## GYPC (Glycophorin-C) in Homo sapiens

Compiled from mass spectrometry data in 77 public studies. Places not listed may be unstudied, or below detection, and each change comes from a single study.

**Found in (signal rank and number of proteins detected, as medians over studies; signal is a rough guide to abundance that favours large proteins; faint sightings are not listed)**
  bone marrow reticulocytes | no. 230 of 1700 (1 study)
  red blood cells | no. 120 of 490 (7 studies, 65 to 240)
  blood | no. 320 of 2000 (2 studies, 280 to 360)
  thrombus | no. 700 of 2300 (1 study)
  reticulocytes | no. 500 of 1200 (1 study)
  451Lu cells | no. 1200 of 4000 (1 study)
  peripheral blood AML blasts | no. 1800 of 5500 (1 study)
  mural thrombus | no. 1100 of 1700 (1 study)
  HMy2.C1R cells | no. 2500 of 7700 (1 study)
  OCI-AML3 cells | no. 1500 of 2900 (1 study)
  peripheral blood leukemia cells | no. 2500 of 5500 (1 study)
  temporal artery | no. 2200 of 4200 (1 study)
  liver | no. 2900 of 7000 (3 studies, 2700 to 4500)
  K562 cells | no. 2800 of 6300 (8 studies, middle half 2300 to 3400)
  NT2-D1 cells | no. 2500 of 4800 (1 study)
  Jurkat cells | no. 3200 of 6700 (4 studies, 2500 to 3800)
  Kasumi-1 cells | no. 2900 of 5200 (2 studies, 1600 to 4100)
  blood neutrophils | no. 2700 of 4000 (1 study)
  hepatic stellate cells | no. 3400 of 6400 (1 study)
  occipital artery | no. 2900 of 4200 (1 study)
  KBM-7 cells | no. 3900 of 7500 (1 study)
  HEL cells | no. 3400 of 5500 (1 study)
  liver sinusoidal endothelial cells | no. 3900 of 6800 (1 study)
  peripheral blood mononuclear cells | no. 4000 of 6600 (1 study)
  K029A cells | no. 4100 of 6600 (1 study)
  KG-1a cells | no. 3900 of 6000 (1 study)
  GSC456 glioblastoma stem cells | no. 4300 of 7000 (1 study)
  differentiated neural progenitor cells | no. 4000 of 5900 (1 study)
  dermal microvascular endothelial cells | no. 4400 of 6500 (1 study)
  pancreatic tumor | no. 4700 of 7600 (1 study)
  RCC4 cells | no. 4400 of 6300 (1 study)
  ovarian tumor | no. 5900 of 8900 (1 study)
  kidney tubular epithelial cells | no. 6300 of 9200 (1 study)

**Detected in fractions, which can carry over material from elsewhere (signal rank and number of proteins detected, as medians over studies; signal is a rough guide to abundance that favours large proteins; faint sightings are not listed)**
  BJAB cells, cell surface | no. 20 of 940 (1 study)
  red blood cells, membrane vesicles | no. 18 of 410 (1 study)
  red blood cells, membranes | no. 25 of 770 (2 studies, 19 to 31)
  TOM-1 cells, cell surface | no. 87 of 2300 (1 study)
  SUP-B15 cells, cell surface | no. 110 of 2300 (1 study)
  B-ALL cell lines, cell surface | no. 65 of 750 (1 study)
  CD138+ myeloma plasma cells, cell surface | no. 48 of 330 (1 study)
  RS4;11 cells, cell surface | no. 140 of 2600 (1 study)
  KOPN-8 cells, cell surface | no. 130 of 2100 (1 study)
  REH cells, cell surface | no. 140 of 2300 (1 study)
  K562 cells, mitochondria soluble fraction | no. 150 of 2200 (1 study)
  SEM cells, cell surface | no. 170 of 2400 (1 study)
  BV-173 cells, cell surface | no. 200 of 2500 (1 study)
  myeloma plasma cells, cell surface | no. 220 of 2000 (1 study)
  THP-1 cells, cell surface | no. 120 of 540 (1 study)
  EBV B lymphoblastoid cells, cell surface | no. 330 of 2700 (1 study)
  BEL-1 cells, cell surface | no. 330 of 2300 (1 study)
  plasma cells, cell surface | no. 510 of 3500 (1 study)
  HFFF-TERT fibroblasts, cell surface | no. 420 of 1900 (2 studies, 310 to 530)
  KU812 cells, RNA-binding proteome | no. 390 of 1400 (1 study)
  HF-TERT fibroblasts, cell surface (Homo sapiens with human cytomegalovirus) | no. 450 of 1700 (1 study)
  ARH-77 cells, cell surface | no. 540 of 2500 (1 study)
  C91/PL cells, virions (Homo sapiens with Human T-lymphotropic virus 1) | no. 500 of 2100 (1 study)
  AMO-1 cells, cell surface | no. 550 of 2400 (2 studies, 460 to 650)
  K562 cells, mitochondria insoluble fraction | no. 770 of 2700 (1 study)
  L363 cells, cell surface | no. 840 of 3000 (1 study)

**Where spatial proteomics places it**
  plasma membrane | MRC-5 cells, fibroblasts, THP-1 cells

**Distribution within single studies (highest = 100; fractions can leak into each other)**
  skin cancer cell lines 100, thyroid cancer cells 32, lung cancer cell lines 4
  TOM-1 cells cell surface 100, REH cells cell surface 53, SUP-B15 cells cell surface 44, SEM cells cell surface 42, down to BEL-1 cells cell surface 13
  G-361 cells 100, SK-MEL-1 cells 97, SH-4 cells 93, SK-MEL-3 cells 91, down to A375 cells 17
  TMD5 cells 100, COG-LL-394h cells 68, NALL-1 cells 64, COG-LL-317 cells 55, down to KARPAS-45 cells 12
  Jurkat cells 100, HEK293T cells 11
  bone marrow reticulocytes 100, red blood cells 54, reticulocytes 17

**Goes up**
  human 1BR3-hTERT immortalized fibroblasts; 6 Gy irradiation (48 h) vs untreated, in PBRM1 knockout cells: 1.9-fold (n=2)
  human bone marrow reticulocytes vs human circulating reticulocytes isolated from peripheral blood; bone marrow (immature) reticulocytes vs circulating reticulocytes: 4.7-fold (n=4)
  embryoid bodies differentiated from human hi12 iPSCs vs human hi12 induced pluripotent stem cells; embryoid bodies vs iPSCs: 2.2-fold (n=3)
  FACS-sorted erythroid cells from in vitro differentiation of human CD34+ hematopoietic stem and progenitor cells; late basophilic stage vs proerythroblast/early basophilic stage: 1.6-fold (n=4)
  FACS-sorted erythroid cells from in vitro differentiation of human CD34+ hematopoietic stem and progenitor cells; orthochromatic stage vs polychromatophilic stage: 1.8-fold (n=4)
  H9 human embryonic stem cells differentiating into induced neurons by NGN2 induction; day 1 vs day 0 of neuronal differentiation: 1.9-fold (n=2)
  H9 human embryonic stem cells differentiating into induced neurons by NGN2 induction; day 2 vs day 0 of neuronal differentiation: 1.9-fold (n=2)
  H9 human embryonic stem cells differentiating into induced neurons by NGN2 induction; day 4 vs day 0 of neuronal differentiation: 2.1-fold (n=2)
  H9 human embryonic stem cells differentiating into induced neurons by NGN2 induction; day 6 vs day 0 of neuronal differentiation: 1.5-fold (n=2); this study has 2 more such comparisons
  WHO grade I meningioma tumour tissue from patients; formalin-fixed paraffin-embedded vs fresh frozen preservation: 1.8-fold (n=8)
  in vitro differentiated human SGBS adipocytes; 10 µM TBBPA vs DMSO (8 days): 3.6-fold (n=4)
  full-thickness skin biopsies from leg wounds of healthy older adults; 2 days after wounding vs 1 day after wounding: 1.5-fold (n=14)
  full-thickness skin biopsies from leg wounds of healthy older adults; 7 days after wounding vs 1 day after wounding: 1.5-fold (n=14)
  tissue-engineered human veins; reconditioning with whole blood vs decellularized: 2.4-fold (n=15)
  human WI-38 fibroblast cells; aging vs control: 1.3-fold

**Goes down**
  adipocytes differentiated in culture from stromal vascular fraction cells of human subcutaneous adipose tissue; rosiglitazone vs solvent control: 2.1-fold (n=7)
  embryoid bodies differentiated from human H9 embryonic stem cells vs human H9 embryonic stem cells; embryoid body differentiation vs undifferentiated stem cells: 1.3-fold (n=3)
  human GSC456 glioblastoma stem cells; YRDC knockdown vs control knockdown, both in high threonine medium: 1.4-fold (n=4)
  day-12 induced neurons derived from human H9 embryonic stem cells; ATG12 knockout vs wild type: 1.4-fold (n=3)
  human iPSC-derived cardiomyocytes; day 60 vs day 5 of maturation, cTnC D65A mutant: quantified only in D65A day 5 (n=3)
  human K029A melanoma cells; chronic BRAF-inhibitor resistant vs parental, both DMSO-treated: 8.4-fold (n=3)
  human K562 chronic myeloid leukemia cells and their imatinib-resistant derivative ImR; imatinib-resistant ImR vs parental K562, both drug-free: 1.7-fold (n=4)
  immortalized human KM155C25 skeletal muscle satellite cells; differentiation day 4 (96 h) vs proliferating myoblasts (day -1): 1.4-fold (n=3)
  human OCI-Ly18 diffuse large B cell lymphoma cells; DOT1L inhibitor plus EZH2 inhibitor vs DMSO: 1.8-fold (n=4)
  hemoglobin-depleted erythrocyte ghosts from human donor blood; blood frozen at -80 °C for 21 days vs fresh, ghosts: 3.9-fold (n=3)
  erythrocyte membrane vesicles from human donor erythrocytes, purified by ultracentrifugation on a citrate cushion; blood frozen at -80 °C for 21 days vs fresh, ultracentrifuged vesicles: 4.5-fold (n=3)

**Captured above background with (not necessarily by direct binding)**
  StcE E447D mucin pull-downs from human K562 leukemia cell lysate vs human K562 leukemia cell lysate; StcE E447D pull-down vs unenriched lysate: 2900-fold (n=3)

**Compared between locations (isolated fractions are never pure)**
  Homo sapiens CD4+ T cells; membrane/organelle fraction vs cytosol, resting cells: 5.4-fold higher (n=3)
  cortical brain tissue of healthy adult humans; isolated cerebral vessels vs bulk cortical tissue: 3.3-fold higher (n=4)
  extracellular vesicles from conditioned medium of human Jurkat cells; 30,000 g pellet vs 10,000 g pellet: 2.2-fold higher (n=3)
  extracellular vesicles from conditioned medium of human Jurkat cells; 100,000 g pellet vs 10,000 g pellet: 3.8-fold higher (n=3)

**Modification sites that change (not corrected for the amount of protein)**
  S121 phosphorylation (P04921): human BL-2 Burkitt lymphoma cells; 30 min anti-IgM stimulation vs unstimulated, both with DMSO solvent: 1.4-fold higher (n=2)